Title: Plasmodium falciparum AAA family ATPase, putative (PF3D7_0814300)

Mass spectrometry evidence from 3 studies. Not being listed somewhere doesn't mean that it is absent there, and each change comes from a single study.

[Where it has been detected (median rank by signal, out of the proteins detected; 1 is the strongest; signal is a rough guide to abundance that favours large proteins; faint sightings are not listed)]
• gametocytes | #1000 of 4700 (1 study)
• cultured cells | #1800 of 3800 (2 studies, 1500 to 2100)
• asexual blood stage (Plasmodium falciparum with Homo sapiens) | #3400 of 5900 (1 study)

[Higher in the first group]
• Plasmodium falciparum IGP2 gametocytes in cultured human red blood cells; DPL deletion vs wild type, day 9: 1.7× (n=4)